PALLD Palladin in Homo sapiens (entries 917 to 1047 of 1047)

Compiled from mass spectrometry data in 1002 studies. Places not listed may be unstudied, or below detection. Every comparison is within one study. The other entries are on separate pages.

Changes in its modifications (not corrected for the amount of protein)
- S1118 phosphorylation (Q8WX93): human RPE-1 retinal pigment epithelial cells | kinase-dead DYRK1A(K188R)-SFB vs wild-type DYRK1A-SFB overexpression | 2.4-fold lower (n=4)
- S1118 phosphorylation (Q8WX93): differentiated human SGBS adipocytes at day 12 | 2 µM rosiglitazone vs solvent control | 5.7-fold lower (n=4)
- S1118 phosphorylation (Q8WX93): orthotopic xenograft tumours of human HPAF-II pancreatic cancer cells in NSG mice | ETC-159 (56 h) vs vehicle | 2.2-fold lower (n=5)
- S1121 phosphorylation (Q8WX93): human foreskin fibroblast HFF-1 cells | monkeypox virus infection (24 h) vs mock | 2.4-fold lower (n=5)
- S1121 phosphorylation (Q8WX93): human Jurkat T cells | activation for 15 min vs unstimulated | 1.7-fold lower (n=3)
- S1121 phosphorylation (Q8WX93): human retinal pigment epithelial cells | okadaic acid vs untreated | 1.5-fold lower (n=3)
- S1121 phosphorylation (Q8WX93): human RPE-1 retinal pigment epithelial cells | DYRK1A(WT)-SFB overexpression vs parental | 3.3-fold higher (n=4)
- S1121 phosphorylation (Q8WX93): human RPE-1 retinal pigment epithelial cells | kinase-dead DYRK1A(K188R)-SFB vs wild-type DYRK1A-SFB overexpression | 3.7-fold lower (n=4)
- S1121 phosphorylation (Q8WX93): differentiated human SGBS adipocytes at day 12 | 2 µM rosiglitazone vs solvent control | 5.5-fold lower (n=4)
- S1121 phosphorylation (Q8WX93): human pluripotent stem cells differentiating into cerebral organoids | 4 days vs 0 min of differentiation | 1.7-fold higher (n=4)
- S1121 phosphorylation (Q8WX93): human pluripotent stem cells differentiating into cerebral organoids | 8 days vs 0 min of differentiation | 1.5-fold higher (n=4)
- S1121 phosphorylation (Q8WX93): orthotopic xenograft tumours of human HPAF-II pancreatic cancer cells in NSG mice | ETC-159 (56 h) vs vehicle | 1.9-fold lower (n=5)
- S1179 phosphorylation (Q8WX93): differentiated human SGBS adipocytes at day 12 | 2 µM rosiglitazone vs solvent control | 2.1-fold lower (n=4)
- S1179 phosphorylation (Q8WX93): differentiated human SGBS adipocytes at day 12 vs human SGBS preadipocytes | differentiated adipocytes (solvent) vs preadipocytes | 2.6-fold higher (n=4)
- S125 phosphorylation (Q8WX93): left ventricle myocardium of adult humans | advanced heart failure vs non-failing control | 2.1-fold higher (n=8)
- S1333 phosphorylation (Q8WX93): human ML-1 cells | 10% serum (10 min) vs untreated | 31-fold lower (n=4)
- S1335 phosphorylation (Q8WX93): human cardiac myocytes (HCM) in culture | 10% serum (10 min) vs untreated | 31-fold higher (n=4)
- S1352 phosphorylation (Q8WX93): human retinal pigment epithelial cells | USP7 inhibitor (4 h) vs untreated | 2.4-fold higher (n=2)
- S1352 phosphorylation (Q8WX93): human retinal pigment epithelial cells | okadaic acid vs untreated | 5.1-fold higher (n=3)
- S401 phosphorylation (Q8WX93): human cardiac myocytes (HCM) in culture | 10% serum (10 min) vs untreated | 2-fold lower (n=4)
- S401 phosphorylation (Q8WX93): human ML-1 cells | 10% serum (10 min) vs untreated | 1.6-fold lower (n=4)
- S401 phosphorylation (Q8WX93): human RPE1 epithelial cells | DYRK1B-SFB overexpression (doxycycline, 36 h) vs DYRK1B control line | 1.5-fold higher (n=2)
- S479 phosphorylation (Q8WX93): human RPE1 epithelial cells | DYRK1B-SFB overexpression (doxycycline, 36 h) vs DYRK1B control line | 1.4-fold higher (n=2)
- S479 and/or S484 phosphorylation (Q8WX93): differentiated human SGBS adipocytes at day 12 | 2 µM rosiglitazone vs solvent control | 1.7-fold lower (n=4)
- S479 and/or S484 phosphorylation (Q8WX93): differentiated human SGBS adipocytes at day 12 vs human SGBS preadipocytes | differentiated adipocytes (solvent) vs preadipocytes | quantified only in solvent (n=4)
- S595 phosphorylation (Q8WX93): human RPE-1 retinal pigment epithelial cells | DYRK1A(WT)-SFB overexpression vs parental | 2-fold higher (n=4)
- S595 phosphorylation (Q8WX93): human RPE-1 retinal pigment epithelial cells | kinase-dead DYRK1A(K188R)-SFB vs wild-type DYRK1A-SFB overexpression | 2-fold lower (n=4)
- S641 phosphorylation (Q8WX93): human NCI-H358 lung cancer cells | MRTX1257 (24 h) vs DMSO | 1.5-fold lower (n=4)
- S641 phosphorylation (Q8WX93): human NCI-H358 lung cancer cells | MRTX1257 (72 h) vs DMSO | 1.8-fold higher (n=4)
- S641 phosphorylation (Q8WX93): human HCT116 cells | Salmonella infection (30 min) vs uninfected | 1.6-fold higher (n=3)
- S641 phosphorylation (Q8WX93): human MDA-MB-231 breast cancer cells | 500 nM HSND80 (4 h) vs DMSO | 2.1-fold lower (n=4)
- S641 phosphorylation (Q8WX93): human RPE-1 retinal pigment epithelial cells | DYRK1A(WT)-SFB overexpression vs parental | 2.2-fold higher (n=4)
- S641 phosphorylation (Q8WX93): human skin-derived mast cells cultured from skin | SCF (30 min) vs untreated | quantified only in SCF 30 min (n=3)
- S641 phosphorylation (Q8WX93): human skin-derived mast cells cultured from foreskin tissue | SCF (30 min) vs untreated | quantified only in SCF 30 min (n=3)
- S641 phosphorylation (Q8WX93): human pluripotent stem cells differentiating into cerebral organoids | 1 day vs 0 min of differentiation | 1.6-fold higher (n=4)
- S641 phosphorylation (Q8WX93): human pluripotent stem cells differentiating into cerebral organoids | 4 days vs 0 min of differentiation | 2.2-fold higher (n=4)
- S641 phosphorylation (Q8WX93): human pluripotent stem cells differentiating into cerebral organoids | 8 days vs 0 min of differentiation | 1.7-fold higher (n=4)
- S641 phosphorylation (Q8WX93): human SW837 colorectal cancer cells | MRTX1257 (24 h) vs DMSO | 1.8-fold lower (n=4)
- S684 phosphorylation (Q8WX93): human BT-474 cells | 10% serum (10 min) vs untreated | 2.4-fold lower (n=4)
- S684 phosphorylation (Q8WX93): human cardiac myocytes (HCM) in culture | 10% serum (10 min) vs untreated | 9.4-fold lower (n=4)
- S684 phosphorylation (Q8WX93): human DLD-1 cells | 10% serum (10 min) vs untreated | 3.9-fold lower (n=4)
- S684 phosphorylation (Q8WX93): differentiated human SGBS adipocytes at day 12 | 2 µM rosiglitazone vs solvent control | 2.9-fold lower (n=4)
- S684 phosphorylation (Q8WX93): differentiated human SGBS adipocytes at day 12 vs human SGBS preadipocytes | differentiated adipocytes (solvent) vs preadipocytes | 3.2-fold higher (n=4)
- S688 phosphorylation (Q8WX93): human BT-474 cells | 10% serum (10 min) vs untreated | 2.3-fold lower (n=4)
- S688 phosphorylation (Q8WX93): human cardiac myocytes (HCM) in culture | 10% serum (10 min) vs untreated | 5.1-fold lower (n=4)
- S688 phosphorylation (Q8WX93): differentiated human SGBS adipocytes at day 12 | 2 µM rosiglitazone vs solvent control | 2.6-fold lower (n=4)
- S688 phosphorylation (Q8WX93): differentiated human SGBS adipocytes at day 12 vs human SGBS preadipocytes | differentiated adipocytes (solvent) vs preadipocytes | 3.1-fold higher (n=4)
- S708 phosphorylation (Q8WX93): differentiated human SGBS adipocytes at day 12 | 2 µM rosiglitazone vs solvent control | 2.7-fold lower (n=4)
- S708 phosphorylation (Q8WX93): differentiated human SGBS adipocytes at day 12 vs human SGBS preadipocytes | differentiated adipocytes (solvent) vs preadipocytes | 3.2-fold higher (n=4)
- S713 phosphorylation (Q8WX93): differentiated human SGBS adipocytes at day 12 | 2 µM rosiglitazone vs solvent control | 1.7-fold lower (n=4)
- S713 phosphorylation (Q8WX93): differentiated human SGBS adipocytes at day 12 vs human SGBS preadipocytes | differentiated adipocytes (solvent) vs preadipocytes | 3.9-fold higher (n=4)
- S719 phosphorylation (Q8WX93): human cardiac myocytes (HCM) in culture | 10% serum (10 min) vs untreated | 1.9-fold higher (n=4)
- S719 phosphorylation (Q8WX93): human DLD-1 cells | 10% serum (10 min) vs untreated | 2.2-fold higher (n=4)
- S728 phosphorylation (Q8WX93): human RPE1 epithelial cells | DYRK1B-SFB overexpression (doxycycline, 36 h) vs DYRK1B control line | 1.6-fold higher (n=2)
- S763 phosphorylation (Q8WX93): human BT-474 cells | 10% serum (10 min) vs untreated | 5.2-fold higher (n=4)
- S763 phosphorylation (Q8WX93): human cardiac myocytes (HCM) in culture | 10% serum (10 min) vs untreated | 4.5-fold higher (n=4)
- S763 phosphorylation (Q8WX93): human DLD-1 cells | 10% serum (10 min) vs untreated | 140-fold higher (n=4)
- S763 phosphorylation (Q8WX93): differentiated human SGBS adipocytes at day 12 vs human SGBS preadipocytes | differentiated adipocytes (solvent) vs preadipocytes | 2.7-fold higher (n=4)
- S766 phosphorylation (Q8WX93): human BT-474 cells | 10% serum (10 min) vs untreated | 1.8-fold higher (n=4)
- S766 phosphorylation (Q8WX93): human DLD-1 cells | 10% serum (10 min) vs untreated | 2.8-fold higher (n=4)
- S766 phosphorylation (Q8WX93): human HCT116 cells | Salmonella infection (30 min) vs uninfected | 2.7-fold lower (n=3)
- S766 phosphorylation (Q8WX93): human HCT116 cells | Salmonella infection (2 h) vs uninfected | 2.4-fold lower (n=3)
- S766 phosphorylation (Q8WX93): human HepG2 cells | 10% serum (10 min) vs untreated | 2.5-fold higher (n=4)
- S766 phosphorylation (Q8WX93): human HMEC-1 microvascular endothelial cells | cardiac progenitor cell EVs (30 min) vs PBS | 2-fold higher (n=3)
- S766 phosphorylation (Q8WX93): human ML-1 cells | 10% serum (10 min) vs untreated | 2.2-fold higher (n=4)
- S766 phosphorylation (Q8WX93): differentiated human SGBS adipocytes at day 12 | 2 µM rosiglitazone vs solvent control | 2-fold lower (n=4)
- S766 phosphorylation (Q8WX93): differentiated human SGBS adipocytes at day 12 vs human SGBS preadipocytes | differentiated adipocytes (solvent) vs preadipocytes | 2-fold higher (n=4)
- S766 phosphorylation (Q8WX93): human skin-derived mast cells cultured from skin | SCF (8 min) vs untreated | 6-fold higher (n=3)
- S766 phosphorylation (Q8WX93): human skin-derived mast cells cultured from skin | SCF (30 min) vs untreated | 5.8-fold higher (n=3)
- S766 phosphorylation (Q8WX93): human skin-derived mast cells cultured from foreskin tissue | SCF (8 min) vs untreated | 6-fold higher (n=3)
- S766 phosphorylation (Q8WX93): human skin-derived mast cells cultured from foreskin tissue | SCF (30 min) vs untreated | 5.8-fold higher (n=3)
- S893 phosphorylation (Q8WX93): human 5637 bladder cancer cells | hypoxia and glucose deprivation vs normoxia and glucose-replete | 3.3-fold lower (n=3)
- S893 phosphorylation (Q8WX93): human A549-ACE2 cells | SARS-CoV-2 infection (24 h) vs mock | 5.2-fold higher (n=3)
- S893 phosphorylation (Q8WX93): human BL-2 Burkitt lymphoma cells | 30 min anti-IgM stimulation vs unstimulated, both with DMSO solvent | 3.5-fold higher (n=2)
- S893 phosphorylation (Q8WX93): human BT-474 cells | 10% serum (10 min) vs untreated | 5.8-fold higher (n=4)
- S893 phosphorylation (Q8WX93): human cardiac myocytes (HCM) in culture | 10% serum (10 min) vs untreated | 2.3-fold higher (n=4)
- S893 phosphorylation (Q8WX93): human coronary artery endothelial cells in culture | VEGFA (15 min) vs untreated | 3.5-fold higher (n=4)
- S893 phosphorylation (Q8WX93): human DLD-1 cells | 10% serum (10 min) vs untreated | 5.9-fold higher (n=4)
- S893 phosphorylation (Q8WX93): human NCI-H358 lung cancer cells | MRTX1257 (24 h) vs DMSO | 3.2-fold lower (n=4)
- S893 phosphorylation (Q8WX93): human HaCaT cells | 10% serum (10 min) vs untreated | 3.9-fold higher (n=4)
- S893 phosphorylation (Q8WX93): human foreskin fibroblast HFF-1 cells | monkeypox virus infection (12 h) vs mock | 2.7-fold higher (n=5)
- S893 phosphorylation (Q8WX93): human foreskin fibroblast HFF-1 cells | monkeypox virus infection (24 h) vs mock | 2.5-fold higher (n=5)
- S893 phosphorylation (Q8WX93): human Jurkat T cells | activation for 15 min vs unstimulated | 5.1-fold higher (n=3)
- S893 phosphorylation (Q8WX93): human Jurkat T cells | activation for 6 h vs unstimulated | 5.6-fold higher (n=3)
- S893 phosphorylation (Q8WX93): human Jurkat T cells | activation for 18 h vs unstimulated | 2.7-fold higher (n=3)
- S893 phosphorylation (Q8WX93): human MCF7 breast cancer cells | EGF 5 nM (10 min) vs unstimulated in parental cells | 19-fold higher (n=3)
- S893 phosphorylation (Q8WX93): human MCF7 breast cancer cells | EGF 5 nM (10 min) vs unstimulated in LTED cells | 9.5-fold higher (n=3)
- S893 phosphorylation (Q8WX93): human MCF7 breast cancer cells | EGF 5 nM (10 min) vs unstimulated in TAMR cells | 15-fold higher (n=3)
- S893 phosphorylation (Q8WX93): human MDA-MB-231 breast cancer cells | 500 nM HSND80 (4 h) vs DMSO | 9-fold lower (n=4)
- S893 phosphorylation (Q8WX93): human MDA-MB-231 breast cancer cells | 500 nM HSND80 (24 h) vs DMSO | 3.9-fold lower (n=4)
- S893 phosphorylation (Q8WX93): human MIA PaCa-2 cells | 10% serum (10 min) vs untreated | 1.5-fold higher (n=4)
- S893 phosphorylation (Q8WX93): human OE19 oesophageal adenocarcinoma cells | lapatinib (2 h) vs DMSO | 6.9-fold lower (n=3)
- S893 phosphorylation (Q8WX93): human OVCAR5 ovarian cancer cells | cisplatin for 24 h vs untreated, V5-CT45 cells | 1.5-fold lower (n=4)
- S893 phosphorylation (Q8WX93): human OVCAR-8 ovarian cancer cells | brigatinib (2.5 µM, 1 h) vs untreated | 2.9-fold lower (n=3)
- S893 phosphorylation (Q8WX93): human OVCAR-8 ovarian cancer cells | brigatinib (2.5 µM, 24 h) vs untreated | 4.1-fold lower (n=3)
- S893 phosphorylation (Q8WX93): human PANC-1 pancreatic carcinoma cells | vvDD-IL2 vaccinia virus infection vs mock | 1.7-fold higher (n=4)
- S893 phosphorylation (Q8WX93): human retinal pigment epithelial cells | okadaic acid vs untreated | 1.6-fold higher (n=3)
- S893 phosphorylation (Q8WX93): human RPE1 epithelial cells | DYRK1B-SFB overexpression (doxycycline, 36 h) vs DYRK1B control line | 1.8-fold higher (n=2)
- S893 phosphorylation (Q8WX93): human RPE-1 retinal pigment epithelial cells | DYRK1A(WT)-SFB overexpression vs parental | 2-fold higher (n=4)
- S893 phosphorylation (Q8WX93): human RPE-1 retinal pigment epithelial cells | kinase-dead DYRK1A(K188R)-SFB vs wild-type DYRK1A-SFB overexpression | 1.8-fold lower (n=4)
- S893 phosphorylation (Q8WX93): differentiated human SGBS adipocytes at day 12 | 2 µM rosiglitazone vs solvent control | 2.3-fold lower (n=4)
- S893 phosphorylation (Q8WX93): human SH-SY5Y neuroblastoma cells stably expressing TrkB | BDNF for 10 min vs unstimulated | 4.1-fold higher (n=3)
- S893 phosphorylation (Q8WX93): human SH-SY5Y neuroblastoma cells stably expressing TrkB | BDNF for 45 min vs unstimulated | 9.5-fold higher (n=3)
- S893 phosphorylation (Q8WX93): human skin-derived mast cells cultured from skin | SCF (8 min) vs untreated | 10-fold higher (n=3)
- S893 phosphorylation (Q8WX93): human skin-derived mast cells cultured from skin | SCF (30 min) vs untreated | 16-fold higher (n=3)
- S893 phosphorylation (Q8WX93): human skin-derived mast cells cultured from foreskin tissue | SCF (8 min) vs untreated | 19-fold higher (n=3)
- S893 phosphorylation (Q8WX93): human skin-derived mast cells cultured from foreskin tissue | SCF (30 min) vs untreated | 16-fold higher (n=3)
- S893 phosphorylation (Q8WX93): human pluripotent stem cells differentiating into cerebral organoids | 4 days vs 0 min of differentiation | 1.7-fold higher (n=4)
- S893 phosphorylation (Q8WX93): human pluripotent stem cells differentiating into cerebral organoids | 8 days vs 0 min of differentiation | 1.4-fold higher (n=4)
- S893 phosphorylation (Q8WX93): human SW-480 colorectal adenocarcinoma cells | LB-100 (4 µM, 12 h) vs untreated | 2.1-fold higher (n=4)
- S893 phosphorylation (Q8WX93): human SW837 colorectal cancer cells | MRTX1257 (24 h) vs DMSO | 2.3-fold lower (n=4)
- S893 phosphorylation (Q8WX93): human T24 bladder cancer cells | hypoxia and glucose deprivation vs normoxia and glucose-replete | 3.2-fold lower (n=3)
- S893 phosphorylation (Q8WX93): human U2OS cells | SP600125 (10 µM, 48 h) vs DMSO | 1.4-fold higher (n=3)
- S893 phosphorylation (Q8WX93): orthotopic xenograft tumours of human HPAF-II pancreatic cancer cells in NSG mice | ETC-159 (56 h) vs vehicle | 1.9-fold lower (n=5)
- S963 phosphorylation (Q8WX93): human RPE-1 retinal pigment epithelial cells | DYRK1A(WT)-SFB overexpression vs parental | 2.9-fold higher (n=4)
- S963 phosphorylation (Q8WX93): human RPE-1 retinal pigment epithelial cells | kinase-dead DYRK1A(K188R)-SFB vs wild-type DYRK1A-SFB overexpression | 2.3-fold lower (n=4)
- S979 phosphorylation (Q8WX93): differentiated human SGBS adipocytes at day 12 | 2 µM rosiglitazone vs solvent control | 2.1-fold lower (n=4)
- S979 phosphorylation (Q8WX93): differentiated human SGBS adipocytes at day 12 vs human SGBS preadipocytes | differentiated adipocytes (solvent) vs preadipocytes | 3-fold higher (n=4)
- S984 phosphorylation (Q8WX93): human retinal pigment epithelial cells | USP7 inhibitor (2 h) vs untreated | 1.4-fold higher (n=3)
- S984 phosphorylation (Q8WX93): human retinal pigment epithelial cells | USP7 inhibitor (4 h) vs untreated | 1.9-fold higher (n=2)
- S984 phosphorylation (Q8WX93): human RPE1 epithelial cells | DYRK1B-SFB overexpression (doxycycline, 36 h) vs DYRK1B control line | 5.5-fold lower (n=2)
- S984 phosphorylation (Q8WX93): human RPE-1 retinal pigment epithelial cells | DYRK1A(WT)-SFB overexpression vs parental | 2-fold higher (n=4)
- S984 phosphorylation (Q8WX93): human RPE-1 retinal pigment epithelial cells | kinase-dead DYRK1A(K188R)-SFB vs wild-type DYRK1A-SFB overexpression | 2.2-fold lower (n=4)
- S984 phosphorylation (Q8WX93): differentiated human SGBS adipocytes at day 12 vs human SGBS preadipocytes | differentiated adipocytes (solvent) vs preadipocytes | 4-fold higher (n=4)
- T704 phosphorylation (Q8WX93): human cardiac myocytes (HCM) in culture | 10% serum (10 min) vs untreated | 2.7-fold lower (n=4)
- T704 phosphorylation (Q8WX93): human ML-1 cells | 10% serum (10 min) vs untreated | 1.8-fold lower (n=4)
- T704 phosphorylation (Q8WX93): differentiated human SGBS adipocytes at day 12 | 2 µM rosiglitazone vs solvent control | 2.1-fold lower (n=4)
- T704 phosphorylation (Q8WX93): differentiated human SGBS adipocytes at day 12 vs human SGBS preadipocytes | differentiated adipocytes (solvent) vs preadipocytes | 2.8-fold higher (n=4)
- T751 phosphorylation (Q8WX93): human foreskin fibroblast HFF-1 cells | monkeypox virus infection (12 h) vs mock | 2.3-fold lower (n=5)
- T751 phosphorylation (Q8WX93): human foreskin fibroblast HFF-1 cells | monkeypox virus infection (24 h) vs mock | 1.9-fold lower (n=5)
- Y1249 phosphotyrosine (Q8WX93): orthotopic xenograft tumours of human HPAF-II pancreatic cancer cells in NSG mice | ETC-159 (56 h) vs vehicle | 1.9-fold lower (n=5)